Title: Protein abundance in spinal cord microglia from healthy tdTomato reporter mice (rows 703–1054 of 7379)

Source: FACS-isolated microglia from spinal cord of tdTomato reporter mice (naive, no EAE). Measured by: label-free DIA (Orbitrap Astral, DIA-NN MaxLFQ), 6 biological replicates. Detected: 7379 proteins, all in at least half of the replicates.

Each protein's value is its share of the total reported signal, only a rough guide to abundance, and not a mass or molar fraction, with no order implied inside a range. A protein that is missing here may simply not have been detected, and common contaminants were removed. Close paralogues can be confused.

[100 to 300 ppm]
Aars1 (Alanine--tRNA ligase, cytoplasmic) [Q8BGQ7]; Abat (4-aminobutyrate aminotransferase, mitochondrial) [P61922]; Acat1 (Acetyl-CoA acetyltransferase, mitochondrial) [Q8QZT1]; Acly (ATP-citrate synthase) [Q91V92]; Aco1 (Cytoplasmic aconitate hydratase) [P28271]; Actr1a (Alpha-centractin) [P61164]; Adsl (Adenylosuccinate lyase) [P54822]; Adss1 (Adenylosuccinate synthetase isozyme 1) [P28650]; Ahcyl1 (S-adenosylhomocysteine hydrolase-like protein 1) [Q80SW1]; Ahsa1 (Activator of 90 kDa heat shock protein ATPase homolog 1) [Q8BK64]; Aif1 (Allograft inflammatory factor 1) [O70200]; Akr1a1 (Aldo-keto reductase family 1 member A1) [Q9JII6]; Alox5 (Polyunsaturated fatty acid 5-lipoxygenase) [P48999]; Anxa2 (Annexin A2) [P07356]; Ap1m1 (AP-1 complex subunit mu-1) [P35585].
Ap2a1 (AP-2 complex subunit alpha-1) [P17426]; Ap2b1 (AP-2 complex subunit beta) [Q9DBG3]; Ap3b1 (AP-3 complex subunit beta-1) [Q9Z1T1]; Apoe (Apolipoprotein E) [P08226]; Arcn1 (Coatomer subunit delta) [Q5XJY5]; Arf6 (ADP-ribosylation factor 6) [P62331]; Arhgap45 (Rho GTPase-activating protein 45) [Q3TBD2]; Arl6ip1 (ADP-ribosylation factor-like protein 6-interacting protein 1) [Q9JKW0]; Arl8a (ADP-ribosylation factor-like protein 8A) [Q8VEH3]; Arpc3 (Actin-related protein 2/3 complex subunit 3) [Q9JM76]; Arrb1 (Beta-arrestin-1) [Q8BWG8]; Arrb2 (Beta-arrestin-2) [Q91YI4]; Asl (Argininosuccinate lyase) [Q91YI0]; Atp5f1d (ATP synthase F(1) complex subunit delta, mitochondrial) [Q9D3D9]; Atp5mg (ATP synthase F(0) complex subunit g, mitochondrial) [Q9CPQ8].
Atp5pd (ATP synthase peripheral stalk subunit d, mitochondrial) [Q9DCX2]; Atp5po (ATP synthase peripheral stalk subunit OSCP, mitochondrial) [Q9DB20]; Atp6v1c1 (V-type proton ATPase subunit C 1) [Q9Z1G3]; Bax (Apoptosis regulator BAX) [Q07813]; Bcl2l13 (Bcl-2-like protein 13) [P59017]; Bpnt1 (3'(2'),5'-bisphosphate nucleotidase 1) [Q9Z0S1]; Bzw1 (eIF5-mimic protein 2) [Q9CQC6]; C1qbp (Complement component 1 Q subcomponent-binding protein, mitochondrial) [O35658]; Camk2d (Calcium/calmodulin-dependent protein kinase type II subunit delta) [Q6PHZ2]; Cand1 (Cullin-associated NEDD8-dissociated protein 1) [Q6ZQ38]; Capg (Macrophage-capping protein) [P24452]; Cbr2 (Carbonyl reductase [NADPH] 2) [P08074]; Cbx1 (Chromobox protein homolog 1) [P83917]; Ccar1 (Cell division cycle and apoptosis regulator protein 1) [Q8CH18]; Ccdc47 (PAT complex subunit CCDC47) [Q9D024].
Ccdc93 (Coiled-coil domain-containing protein 93) [Q7TQK5]; Cd81 (CD81 antigen) [P35762]; Cdc23 (Cell division cycle protein 23 homolog) [Q8BGZ4]; Cfdp1 (Craniofacial development protein 1) [O88271]; Ckap4 (Cytoskeleton-associated protein 4) [Q8BMK4]; Ckmt1 (Creatine kinase U-type, mitochondrial) [P30275]; Clint1 (Clathrin interactor 1) [Q99KN9]; Clip1 (CAP-Gly domain-containing linker protein 1) [Q922J3]; Clta (Clathrin light chain A) [O08585]; Cmtm6 (CKLF-like MARVEL transmembrane domain-containing protein 6) [Q9CZ69]; Cmtm7 (CKLF-like MARVEL transmembrane domain-containing protein 7) [Q9ESD6]; Comt (Catechol O-methyltransferase) [O88587]; Copb1 (Coatomer subunit beta) [Q9JIF7]; Copb2 (Coatomer subunit beta') [O55029]; Copg1 (Coatomer subunit gamma-1) [Q9QZE5].
Cops2 (COP9 signalosome complex subunit 2) [P61202]; Coro7 (Coronin-7) [Q9D2V7]; Cox6c (Cytochrome c oxidase subunit 6C) [Q9CPQ1]; Cpne3 (Copine-3) [Q8BT60]; Csde1 (Cold shock domain-containing protein E1) [Q91W50]; Csk (Tyrosine-protein kinase CSK) [P41241]; Ctbp1 (C-terminal-binding protein 1) [O88712]; Ctps2 (CTP synthase 2) [P70303]; Ctsa (Lysosomal protective protein) [P16675]; Ctsc (Dipeptidyl peptidase 1) [P97821]; Ctsh (Pro-cathepsin H) [P49935]; Cycs (Cytochrome c, somatic) [P62897]; Dad1 (Dolichyl-diphosphooligosaccharide--protein glycosyltransferase subunit DAD1) [P61804]; Ddb1 (DNA damage-binding protein 1) [Q3U1J4]; Ddx3x (ATP-dependent RNA helicase DDX3X) [Q62167].
Ddx46 (Probable ATP-dependent RNA helicase DDX46) [Q569Z5]; Ddx47 (Probable ATP-dependent RNA helicase DDX47) [Q9CWX9]; Ddx6 (Probable ATP-dependent RNA helicase DDX6) [P54823]; Derl1 (Derlin-1) [Q99J56]; Dglucy (D-glutamate cyclase, mitochondrial) [Q8BH86]; Dhrs1 (Dehydrogenase/reductase SDR family member 1) [Q99L04]; Dhrs4 (Dehydrogenase/reductase SDR family member 4) [Q99LB2]; Dhx8 (ATP-dependent RNA helicase DHX8) [A2A4P0]; Dido1 (Death-inducer obliterator 1) [Q8C9B9]; Dpp3 (Dipeptidyl peptidase 3) [Q99KK7]; Dpp7 (Dipeptidyl peptidase 2) [Q9ET22]; Dync1h1 (Cytoplasmic dynein 1 heavy chain 1) [Q9JHU4]; Dync1i2 (Cytoplasmic dynein 1 intermediate chain 2) [O88487]; Ebp (3-beta-hydroxysteroid-Delta(8),Delta(7)-isomerase) [P70245]; Eif2s3x (Eukaryotic translation initiation factor 2 subunit 3, X-linked) [Q9Z0N1].
Eif3a (Eukaryotic translation initiation factor 3 subunit A) [P23116]; Eif3b (Eukaryotic translation initiation factor 3 subunit B) [Q8JZQ9]; Eif3c (Eukaryotic translation initiation factor 3 subunit C) [Q8R1B4]; Eif3d (Eukaryotic translation initiation factor 3 subunit D) [O70194]; Eif3l (Eukaryotic translation initiation factor 3 subunit L) [Q8QZY1]; Eif5a (Eukaryotic translation initiation factor 5A-1) [P63242]; Eif6 (Eukaryotic translation initiation factor 6) [O55135]; Epc1 (Enhancer of polycomb homolog 1) [Q8C9X6]; Eprs1 (Bifunctional glutamate/proline--tRNA ligase) [Q8CGC7]; Erap1 (Endoplasmic reticulum aminopeptidase 1) [Q9EQH2]; Erh (Enhancer of rudimentary homolog) [P84089]; Erp29 (Endoplasmic reticulum resident protein 29) [P57759]; Etf1 (Eukaryotic peptide chain release factor subunit 1) [Q8BWY3]; F11r (Junctional adhesion molecule A) [O88792]; Farsb (Phenylalanine--tRNA ligase beta subunit) [Q9WUA2].
Fcgr2 (Low affinity immunoglobulin gamma Fc region receptor II) [P08101]; Fgd2 (FYVE, RhoGEF and PH domain-containing protein 2) [Q8BY35]; Fh (Fumarate hydratase, mitochondrial) [P97807]; Fmnl1 (Formin-like protein 1) [Q9JL26]; Fmnl3 (Formin-like protein 3) [Q6ZPF4]; Galk2 (N-acetylgalactosamine kinase) [Q68FH4]; Gbp3 (Guanylate-binding protein 3) [Q61107]; Gdi1 (Rab GDP dissociation inhibitor alpha) [P50396]; Gfap (Glial fibrillary acidic protein) [P03995]; Gja1 (Gap junction alpha-1 protein) [P23242]; Glod4 (Glyoxalase domain-containing protein 4) [Q9CPV4]; Gltp (Glycolipid transfer protein) [Q9JL62]; Glyr1 (Cytokine-like nuclear factor N-PAC) [Q922P9]; Gmip (GEM-interacting protein) [Q6PGG2]; Gmpr2 (GMP reductase 2) [Q99L27].
Gna13 (Guanine nucleotide-binding protein subunit alpha-13) [P27601]; Gnai3 (Guanine nucleotide-binding protein G(i) subunit alpha-3) [Q9DC51]; Gnpda1 (Glucosamine-6-phosphate deaminase 1) [O88958]; Gpd2 (Glycerol-3-phosphate dehydrogenase, mitochondrial) [Q64521]; Gpr34 (Probable G-protein coupled receptor 34) [Q9R1K6]; Grhpr (Glyoxylate reductase/hydroxypyruvate reductase) [Q91Z53]; Gsdmd (Gasdermin-D) [Q9D8T2]; Gsn (Gelsolin) [P13020]; Gstk1 (Glutathione S-transferase kappa 1) [Q9DCM2]; Gstp1 (Glutathione S-transferase P 1) [P19157]; Gtf2i (General transcription factor II-I) [Q9ESZ8]; H2-Aa (H-2 class II histocompatibility antigen, A-B alpha chain) [P14434]; H2-Ab1 (H-2 class II histocompatibility antigen, A beta chain) [P14483]; H2-D1 (H-2 class I histocompatibility antigen, D-B alpha chain) [P01899]; H2-K1 (H-2 class I histocompatibility antigen, K-B alpha chain) [P01901].
Hars1 (Histidine--tRNA ligase, cytoplasmic) [Q61035]; Hck (Tyrosine-protein kinase HCK) [P08103]; Hdac2 (Histone deacetylase 2) [P70288]; Hdgf (Hepatoma-derived growth factor) [P51859]; Hmox2 (Heme oxygenase 2) [O70252]; Hnrnph2 (Heterogeneous nuclear ribonucleoprotein H2) [P70333]; Iars1 (Isoleucine--tRNA ligase, cytoplasmic) [Q8BU30]; Idh3g (Isocitrate dehydrogenase [NAD] subunit gamma 1, mitochondrial) [P70404]; Il16 (Pro-interleukin-16) [O54824]; Impa1 (Inositol monophosphatase 1) [O55023]; Inpp5d (Phosphatidylinositol 3,4,5-trisphosphate 5-phosphatase 1) [Q9ES52]; Isoc1 (Isochorismatase domain-containing protein 1) [Q91V64]; Itgb1 (Integrin beta-1) [P09055]; Ivd (Isovaleryl-CoA dehydrogenase, mitochondrial) [Q9JHI5]; Kars1 (Lysine--tRNA ligase) [Q99MN1].
Khdrbs1 (KH domain-containing, RNA-binding, signal transduction-associated protein 1) [Q60749]; Kif5b (Kinesin-1 heavy chain) [Q61768]; Kpna4 (Importin subunit alpha-3) [O35343]; Kras (GTPase KRas) [P32883]; Lman1 (Protein ERGIC-53) [Q9D0F3]; Lman2 (Vesicular integral-membrane protein VIP36) [Q9DBH5]; Lmna (Prelamin-A/C) [P48678]; Lonp1 (Lon protease homolog, mitochondrial) [Q8CGK3]; Lpcat3 (Lysophospholipid acyltransferase 5) [Q91V01]; Magoh (Protein mago nashi homolog) [P61327]; Magt1 (Dolichyl-diphosphooligosaccharide--protein glycosyltransferase subunit MAGT1) [Q9CQY5]; Man2b1 (Lysosomal alpha-mannosidase) [O09159]; Map2k2 (Dual specificity mitogen-activated protein kinase kinase 2) [Q63932]; Map4 (Microtubule-associated protein 4) [P27546]; Mbp (Myelin basic protein) [P04370].
Mecp2 (Methyl-CpG-binding protein 2) [Q9Z2D6]; Mfap1a/Mfap1b (Microfibrillar-associated protein 1A) [C0HKD8]; Mogs (Mannosyl-oligosaccharide glucosidase) [Q80UM7]; Mpeg1 (Macrophage-expressed gene 1 protein) [A1L314]; Mta2 (Metastasis-associated protein MTA2) [Q9R190]; Mtch2 (Mitochondrial carrier homolog 2) [Q791V5]; Mybbp1a (Myb-binding protein 1A) [Q7TPV4]; Myl12b (Myosin regulatory light chain 12B) [Q3THE2]; Myo1e (Unconventional myosin-Ie) [E9Q634]; Myo1f (Unconventional myosin-If) [P70248]; Naca (Nascent polypeptide-associated complex subunit alpha, muscle-specific form) [P70670]; Nampt (Nicotinamide phosphoribosyltransferase) [Q99KQ4]; Nap1l1 (Nucleosome assembly protein 1-like 1) [P28656]; Napa (Alpha-soluble NSF attachment protein) [Q9DB05]; Ncf4 (Neutrophil cytosol factor 4) [P97369].
Ndufa9 (NADH dehydrogenase [ubiquinone] 1 alpha subcomplex subunit 9, mitochondrial) [Q9DC69]; Ndufs2 (NADH dehydrogenase [ubiquinone] iron-sulfur protein 2, mitochondrial) [Q91WD5]; Nedd8 (Ubiquitin-like protein NEDD8) [P29595]; Nek7 (Serine/threonine-protein kinase Nek7) [Q9ES74]; Neu4 (Sialidase-4) [Q8BZL1]; Nipsnap2 (Protein NipSnap homolog 2) [O55126]; Nop2 (28S rRNA (cytosine-C(5))-methyltransferase) [Q922K7]; Npepps (Puromycin-sensitive aminopeptidase) [Q11011]; Npl (N-acetylneuraminate lyase) [Q9DCJ9]; Nsf (Vesicle-fusing ATPase) [P46460]; Numb (Protein numb homolog) [Q9QZS3]; Nup93 (Nuclear pore complex protein Nup93) [Q8BJ71]; Otub1 (Ubiquitin thioesterase OTUB1) [Q7TQI3]; Otulinl (Inactive ubiquitin thioesterase OTULINL) [Q3TVP5]; P2rx4 (P2X purinoceptor 4) [Q9JJX6].
Pabpc1 (Polyadenylate-binding protein 1) [P29341]; Pafah1b1 (Platelet-activating factor acetylhydrolase IB subunit beta) [P63005]; Paics (Bifunctional phosphoribosylaminoimidazole carboxylase/phosphoribosylaminoimidazole succinocarboxamide synthetase) [Q9DCL9]; Pald1 (Paladin) [P70261]; Park7 (Parkinson disease protein 7 homolog) [Q99LX0]; Parvg (Gamma-parvin) [Q9ERD8]; Pcca (Propionyl-CoA carboxylase alpha chain, mitochondrial) [Q91ZA3]; Pcna (Proliferating cell nuclear antigen) [P17918]; Pcyox1 (Prenylcysteine oxidase 1) [Q9CQF9]; Pcyt1a (Choline-phosphate cytidylyltransferase A) [P49586]; Pds5b (Sister chromatid cohesion protein PDS5 homolog B) [Q4VA53]; Pecr (Peroxisomal trans-2-enoyl-CoA reductase) [Q99MZ7]; Pfkl (ATP-dependent 6-phosphofructokinase, liver type) [P12382]; Pfkm (ATP-dependent 6-phosphofructokinase, muscle type) [P47857]; Pgm1 (Phosphoglucomutase-1) [Q9D0F9].
Phax (Phosphorylated adapter RNA export protein) [Q9JJT9]; Phb1 (Prohibitin 1) [P67778]; Phyhd1 (Phytanoyl-CoA dioxygenase domain-containing protein 1) [Q9DB26]; Plxnb2 (Plexin-B2) [B2RXS4]; Pnn (Pinin) [O35691]; Ppm1g (Protein phosphatase 1G) [Q61074]; Ppp1cb (Serine/threonine-protein phosphatase PP1-beta catalytic subunit) [P62141]; Ppp1cc (Serine/threonine-protein phosphatase PP1-gamma catalytic subunit) [P63087]; Prkcb (Protein kinase C beta type) [P68404]; Prpf6 (Pre-mRNA-processing factor 6) [Q91YR7]; Prps1 (Ribose-phosphate pyrophosphokinase 1) [Q9D7G0]; Prps2 (Ribose-phosphate pyrophosphokinase 2) [Q9CS42]; Prpsap2 (Phosphoribosyl pyrophosphate synthase-associated protein 2) [Q8R574]; Psmb2 (Proteasome subunit beta type-2) [Q9R1P3]; Psmb7 (Proteasome subunit beta type-7) [P70195].
Psmc4 (26S proteasome regulatory subunit 6B) [P54775]; Psmc6 (26S proteasome regulatory subunit 10B) [P62334]; Psmd1 (26S proteasome non-ATPase regulatory subunit 1) [Q3TXS7]; Psmd11 (26S proteasome non-ATPase regulatory subunit 11) [Q8BG32]; Psmd12 (26S proteasome non-ATPase regulatory subunit 12) [Q9D8W5]; Psmd13 (26S proteasome non-ATPase regulatory subunit 13) [Q9WVJ2]; Psmd3 (26S proteasome non-ATPase regulatory subunit 3) [P14685]; Psme1 (Proteasome activator complex subunit 1) [P97371]; Psme3 (Proteasome activator complex subunit 3) [P61290]; Ptbp3 (Polypyrimidine tract-binding protein 3) [Q8BHD7]; Ptges3 (Prostaglandin E synthase 3) [Q9R0Q7]; Ptpa (Serine/threonine-protein phosphatase 2A activator) [P58389]; Ptpn11 (Tyrosine-protein phosphatase non-receptor type 11) [P35235]; Purb (Transcriptional regulator protein Pur-beta) [O35295]; Pycard (Apoptosis-associated speck-like protein containing a CARD) [Q9EPB4].
Pycr2 (Pyrroline-5-carboxylate reductase 2) [Q922Q4]; Pyhin1 (Pyrin and HIN domain-containing protein 1) [Q8BV49]; Qars1 (Glutamine--tRNA ligase) [Q8BML9]; Rab20 (Ras-related protein Rab-20) [P35295]; Rab21 (Ras-related protein Rab-21) [P35282]; Rab33b (Ras-related protein Rab-33B) [O35963]; Rab35 (Ras-related protein Rab-35) [Q6PHN9]; Rab5a (Ras-related protein Rab-5A) [Q9CQD1]; Rad21 (Double-strand-break repair protein rad21 homolog) [Q61550]; Ralb (Ras-related protein Ral-B) [Q9JIW9]; Rangap1 (Ran GTPase-activating protein 1) [P46061]; Rap2b (Ras-related protein Rap-2b) [P61226]; Rb1 (Retinoblastoma-associated protein) [P13405]; Rbbp5 (Retinoblastoma-binding protein 5) [Q8BX09]; Rbm14 (RNA-binding protein 14) [Q8C2Q3].
Riox1 (Ribosomal oxygenase 1) [Q9JJF3]; Rnf20 (E3 ubiquitin-protein ligase BRE1A) [Q5DTM8]; Rnmt (mRNA cap guanine-N(7) methyltransferase) [Q9D0L8]; Rp2 (Protein XRP2) [Q9EPK2]; Rpl13 (Large ribosomal subunit protein eL13) [P47963]; Rpl28 (Large ribosomal subunit protein eL28) [P41105]; Rpl36a (Large ribosomal subunit protein eL42) [P83882]; Rpl37a (Large ribosomal subunit protein eL43) [P61514]; Rpl38 (Large ribosomal subunit protein eL38) [Q9JJI8]; Rps10 (Small ribosomal subunit protein eS10) [P63325]; Rps13 (Small ribosomal subunit protein uS15) [P62301]; Rps29 (Small ribosomal subunit protein uS14) [P62274]; Rps6ka5 (Ribosomal protein S6 kinase alpha-5) [Q8C050]; Ruvbl1 (RuvB-like 1) [P60122]; Saa1 (Serum amyloid A-1 protein) [P05366].
Sacm1l (Phosphatidylinositol-3-phosphatase SAC1) [Q9EP69]; Sae1 (SUMO-activating enzyme subunit 1) [Q9R1T2]; Safb (Scaffold attachment factor B1) [D3YXK2]; Sarnp (SAP domain-containing ribonucleoprotein) [Q9D1J3]; Sart3 (Spliceosome associated factor 3, U4/U6 recycling protein) [Q9JLI8]; Scarb2 (Lysosome membrane protein 2) [O35114]; Sec11a (Signal peptidase complex catalytic subunit SEC11A) [Q9R0P6]; Sec31a (Protein transport protein Sec31A) [Q3UPL0]; Sec61b (Protein transport protein Sec61 subunit beta) [Q9CQS8]; Sec62 (Translocation protein SEC62) [Q8BU14]; Senp7 (Sentrin-specific protease 7) [Q8BUH8]; Septin8 (Septin-8) [Q8CHH9]; Sf3a3 (Splicing factor 3A subunit 3) [Q9D554]; Slc1a2 (Excitatory amino acid transporter 2) [P43006]; Slc25a12 (Electrogenic aspartate/glutamate antiporter SLC25A12, mitochondrial) [Q8BH59].
Slc6a11 (Sodium- and chloride-dependent GABA transporter 3) [P31650]; Slco2b1 (Solute carrier organic anion transporter family member 2B1) [Q8BXB6]; Smad5 (Mothers against decapentaplegic homolog 5) [P97454]; Smarca4 (SWI/SNF-related matrix-associated actin-dependent regulator of chromatin subfamily A member 4) [Q3TKT4]; Snrpa (U1 small nuclear ribonucleoprotein A) [Q62189]; Snu13 (NHP2-like protein 1) [Q9D0T1]; Sord (Sorbitol dehydrogenase) [Q64442]; Spcs2 (Signal peptidase complex subunit 2) [Q9CYN2]; Srp68 (Signal recognition particle subunit SRP68) [Q8BMA6]; Srrm2 (Serine/arginine repetitive matrix protein 2) [Q8BTI8]; Srsf10 (Serine/arginine-rich splicing factor 10) [Q9R0U0]; Ssr1 (Translocon-associated protein subunit alpha) [Q9CY50]; St13 (Hsc70-interacting protein) [Q99L47]; Stag2 (Cohesin subunit SA-2) [O35638]; Stat1 (Signal transducer and activator of transcription 1) [P42225].
Stat3 (Signal transducer and activator of transcription 3) [P42227]; Strap (Serine-threonine kinase receptor-associated protein) [Q9Z1Z2]; Stx12 (Syntaxin-12) [Q9ER00]; Stxbp3 (Syntaxin-binding protein 3) [Q60770]; Suclg1 (Succinate--CoA ligase [ADP/GDP-forming] subunit alpha, mitochondrial) [Q9WUM5]; Sumo2 (Small ubiquitin-related modifier 2) [P61957]; Supt16h (FACT complex subunit SPT16) [Q920B9]; Supt5h (Transcription elongation factor SPT5) [O55201]; Surf4 (Surfeit locus protein 4) [Q64310]; Syk (Tyrosine-protein kinase SYK) [P48025]; Sypl1 (Synaptophysin-like protein 1) [O09117]; Taf6 (Transcription initiation factor TFIID subunit 6) [Q62311]; Tapbp (Tapasin) [Q9R233]; Tars2 (Threonine--tRNA ligase, mitochondrial) [Q3UQ84]; Tcf4 (Transcription factor 4) [Q60722].
Thy1 (Thy-1 membrane glycoprotein) [P01831]; Tm9sf2 (Transmembrane 9 superfamily member 2) [P58021]; Tmed5 (Transmembrane emp24 domain-containing protein 5) [Q9CXE7]; Tmem109 (Voltage-gated monoatomic cation channel TMEM109) [Q3UBX0]; Tmem43 (Transmembrane protein 43) [Q9DBS1]; Tmx1 (Thioredoxin-related transmembrane protein 1) [Q8VBT0]; Tnpo1 (Transportin-1) [Q8BFY9]; Top1 (DNA topoisomerase 1) [Q04750]; Top2b (DNA topoisomerase 2-beta) [Q64511]; Tpm4 (Tropomyosin alpha-4 chain) [Q6IRU2]; Tpr (Nucleoprotein TPR) [F6ZDS4]; Trap1 (Heat shock protein 75 kDa, mitochondrial) [Q9CQN1]; Tsn (Translin) [Q62348]; Ttc38 (Tetratricopeptide repeat protein 38) [A3KMP2]; Twf1 (Twinfilin-1) [Q91YR1].
Txn (Thioredoxin) [P10639]; U2af2 (Splicing factor U2AF 65 kDa subunit) [P26369]; U2surp (U2 snRNP-associated SURP motif-containing protein) [Q6NV83]; Ube2n (Ubiquitin-conjugating enzyme E2 N) [P61089]; Unc93b1 (Protein unc-93 homolog B1) [Q8VCW4]; Uqcrq (Cytochrome b-c1 complex subunit 8) [Q9CQ69]; Uso1 (General vesicular transport factor p115) [Q9Z1Z0]; Usp14 (Ubiquitin carboxyl-terminal hydrolase 14) [Q9JMA1]; Usp5 (Ubiquitin carboxyl-terminal hydrolase 5) [P56399]; Usp7 (Ubiquitin carboxyl-terminal hydrolase 7) [Q6A4J8]; Vamp3 (Vesicle-associated membrane protein 3) [P63024]; Vapa (Vesicle-associated membrane protein-associated protein A) [Q9WV55]; Vps26a (Vacuolar protein sorting-associated protein 26A) [P40336]; Vps29 (Vacuolar protein sorting-associated protein 29) [Q9QZ88]; Vrk1 (Serine/threonine-protein kinase VRK1) [Q80X41].
Washc4 (WASH complex subunit 4) [Q3UMB9]; Wbp11 (WW domain-binding protein 11) [Q923D5]; Wdr75 (WD repeat-containing protein 75) [Q3U821]; Zc3h18 (Zinc finger CCCH domain-containing protein 18) [Q0P678].

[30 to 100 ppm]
Acox3 (Peroxisomal acyl-coenzyme A oxidase 3) [Q9EPL9]; As3mt (Arsenite methyltransferase) [Q91WU5]; Smap2 (Stromal membrane-associated protein 2) [Q7TN29].